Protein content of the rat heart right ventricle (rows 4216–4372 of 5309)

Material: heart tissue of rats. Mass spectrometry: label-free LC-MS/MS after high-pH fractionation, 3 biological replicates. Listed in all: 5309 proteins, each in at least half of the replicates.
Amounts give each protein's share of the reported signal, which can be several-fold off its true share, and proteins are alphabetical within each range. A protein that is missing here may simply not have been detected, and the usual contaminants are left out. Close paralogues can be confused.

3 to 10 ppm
symbol,description
Aox1,aldehyde oxidase 1
Brd4,bromodomain containing 4
Cfdp1,craniofacial development protein 1
Cnot10,"CCR4-NOT transcription complex, subunit 10"
Ctr9,"CTR9, Paf1/RNA polymerase II complex component"
Dnajc2,"DnaJ (Hsp40) homolog, subfamily C, member 2"
Elmod2,ELMO/CED-12 domain containing 2
Emc7,similar to hypothetical protein
Ergic3,ERGIC and golgi 3
Il6st,interleukin 6 signal transducer
Impad1,inositol monophosphatase 3-like
Mkrn2,"makorin, ring finger protein, 2"
Ncbp1,nuclear cap binding protein subunit 1
Ntan1,N-terminal asparagine amidase
Numb,numb gene homolog (Drosophila)
Pik3ip1,Phosphoinositide-3-kinase-interacting protein 1
Plxdc2,plexin domain containing 2
Ptprg,"protein tyrosine phosphatase, receptor type, G"
Rangrf,RAN guanine nucleotide release factor
Sema4b,"sema domain, immunoglobulin domain (Ig), transmembrane domain (TM) and short cytoplasmic domain, (semaphorin) 4B"
Serpinb10,"serpin peptidase inhibitor, clade B (ovalbumin), member 10"
Slc38a2,Sodium-coupled neutral amino acid symporter 2
Tmem242,similar to 5730437N04Rik protein
Txnl4a,thioredoxin-like 4
Ublcp1,Ubiquitin-like domain-containing CTD phosphatase 1
Ythdc2,YTH domain containing 2
Ythdf1,"YTH domain family, member 1"

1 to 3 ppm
symbol,protein
"""SEPT7""",septin 6
Abca2,"ATP-binding cassette, subfamily A (ABC1), member 2"
Acot8,acyl-CoA thioesterase 8
Ado,2-aminoethanethiol (cysteamine) dioxygenase
Ampd2,AMP deaminase 2
Angel2,angel homolog 2 (Drosophila)
Arhgap24,Rho GTPase activating protein 24
Bin3,Bridging integrator 3
Bloc1s3,"biogenesis of lysosomal organelles complex-1, subunit 3"
Bri3bp,Bri3 binding protein
Capn7,calpain 7
Card6,"caspase recruitment domain family, member 6"
Cbx1,chromobox homolog 1
Cbx5,chromobox homolog 5
Cdk11b,cyclin-dependent kinase 11B
Cdk9,cyclin-dependent kinase 9
Cers2,ceramide synthase 2
Cfap36,Cilia- and flagella-associated protein 36
Chm,choroideremia (Rab escort protein 1)
Clec10a,"C-type lectin domain family 10, member A"
Cnot9,Rcd1 required for cell differentiation1 homolog (S. pombe)
Cog8,component of oligomeric golgi complex 8
Coq10b,coenzyme Q10 homolog B (S. cerevisiae)
Coq2,coenzyme Q2 4-hydroxybenzoate polyprenyltransferase
Cox11,"cytochrome c oxidase assembly protein COX11, mitochondrial-like"
Cpsf2,"cleavage and polyadenylation specific factor 2, 100kDa"
Csad,cysteine sulfinic acid decarboxylase
Ctnnbl1,"catenin, beta like 1"
Cwc22,CWC22 spliceosome-associated protein
Decr2,"Peroxisomal 2,4-dienoyl-CoA reductase [(3E)-enoyl-CoA-producing]"
Dnajc15,"DnaJ (Hsp40) homolog, subfamily C, member 15"
Dnlz,DNL-type zinc finger
Dpm3,dolichol-phosphate mannosyltransferase subunit 3-like
Dtymk,deoxythymidylate kinase (thymidylate kinase)
Dus3l,dihydrouridine synthase 3-like (S. cerevisiae)
Enpp4,ectonucleotide pyrophosphatase/phosphodiesterase 4
ENSRNOG00000002198,Uncharacterized protein
ENSRNOG00000046146,uncharacterized LOC100909715
ENSRNOG00000050387,"similar to guanylate binding protein family, member 6"
ENSRNOG00000050708,Uncharacterized protein
Fam40b,striatin interacting protein 2
Fbxl20,F-box and leucine-rich repeat protein 20
Focad,focadhesin
Gcc1,GRIP and coiled-coil domain containing 1
Gopc,golgi associated PDZ and coiled-coil motif containing
Gramd4,GRAM domain containing 4
Grb10,growth factor receptor bound protein 10
Heatr3,HEAT repeat containing 3
Hgfac,HGF activator
Htatip2,HIV-1 Tat interactive protein 2
Inf2,Uncharacterized protein
Irgq,"immunity-related GTPase family, Q"
Jph1,junctophilin 1
Lyrm9,LYR motif-containing protein 9
Map6,microtubule-associated protein 6
Marcksl1,MARCKS-related protein
Mettl17,methyltransferase like 17
Miga2,"family with sequence similarity 73, member B"
Mios,"missing oocyte, meiosis regulator, homolog (Drosophila)"
Mlst8,"MTOR associated protein, LST8 homolog (S. cerevisiae)"
Mmgt1,membrane magnesium transporter 1
Mocs3,molybdenum cofactor synthesis 3
Mrpl35,mitochondrial ribosomal protein L35
Mrvi1,murine retrovirus integration site 1 homolog
Mtmr6,myotubularin related protein 6
Mtrf1l,mitochondrial translational release factor 1-like
Mvk,mevalonate kinase
Myct1,myc target 1
Myh11,"myosin, heavy chain 11, smooth muscle"
Nhlrc1,E3 ubiquitin-protein ligase NHLRC1
Npl,N-acetylneuraminate pyruvate lyase
Nup107,nucleoporin 107
Nup88,nucleoporin 88
Olfml1,olfactomedin-like 1
P4ha2,"prolyl 4-hydroxylase, alpha polypeptide II"
Paf1,RNA polymerase II-associated factor 1 homolog
Pank2,pantothenate kinase 2
Papss1,3-phosphoadenosine 5-phosphosulfate synthase 1
Pde4b,"phosphodiesterase 4B, cAMP specific"
Phyhip,Phytanoyl-CoA hydroxylase-interacting protein
Plekhf2,"pleckstrin homology domain containing, family F (with FYVE domain) member 2"
Plpp3,phosphatidic acid phosphatase type 2B
Poglut1,protein O-glucosyltransferase 1
Ppp1r1a,Protein phosphatase 1 regulatory subunit 1A
Ppp2r5b,Serine/threonine-protein phosphatase 2A 56 kDa regulatory subunit beta isoform
Psmg3,"proteasome (prosome, macropain) assembly chaperone 3"
Ptbp3,polypyrimidine tract binding protein 3
Ptprc,Receptor-type tyrosine-protein phosphatase C
Rab23,"RAB23, member RAS oncogene family"
Rap2b,"RAP2B, member of RAS oncogene family"
Rbfa,ribosome binding factor A
Rbp7,"retinol binding protein 7, cellular"
Rint1,RAD50 interactor 1
Rnf181,E3 ubiquitin-protein ligase RNF181
Rps29,Small ribosomal subunit protein uS14
Rrm2b,ribonucleotide reductase M2 B (TP53 inducible)
Saas,proprotein convertase subtilisin/kexin type 1 inhibitor
Scaf8,SR-related CTD-associated factor 8
Sec23b,Sec23 homolog B (S. cerevisiae)
Selenon,"selenoprotein N, 1"
Sh2b1,SH2B adaptor protein 1
Slc30a1,Proton-coupled zinc antiporter SLC30A1
Slc4a3,"solute carrier family 4 (anion exchanger), member 3"
Smarcc1,"SWI/SNF related, matrix associated, actin dependent regulator of chromatin, subfamily c, member 1"
Smpd1,"sphingomyelin phosphodiesterase 1, acid lysosomal"
Snw1,SNW domain containing 1
Sp100,SP100 nuclear antigen
Spon1,"spondin 1, extracellular matrix protein"
Supt4h1,suppressor of Ty 4 homolog 1 (S. cerevisiae)
Tbc1d17,"TBC1 domain family, member 17"
Tbk1,TANK-binding kinase 1
Tfcp2,transcription factor CP2
Timp2,Metalloproteinase inhibitor 2
Tmco1,transmembrane and coiled-coil domains 1
Tmem41b,Transmembrane protein 41B
Trafd1,TRAF type zinc finger domain containing 1
Trmt1,tRNA methyltransferase 1 homolog (S. cerevisiae)
Tubgcp2,"tubulin, gamma complex associated protein 2"
Uckl1,uridine-cytidine kinase 1-like 1
Urgcp,upregulator of cell proliferation
Vamp7,Vesicle-associated membrane protein 7
Vav2,vav 2 guanine nucleotide exchange factor
Vipas39,Spermatogenesis-defective protein 39 homolog
Vps50,Syndetin
Wdr81,WD repeat domain 81
Xrcc4,X-ray repair complementing defective repair in Chinese hamster cells 4
Zhx2,Zinc fingers and homeoboxes protein 2
Znf22,Zinc finger protein 22
Znfx1,"zinc finger, NFX1-type containing 1"
Zranb2,"zinc finger, RAN-binding domain containing 2"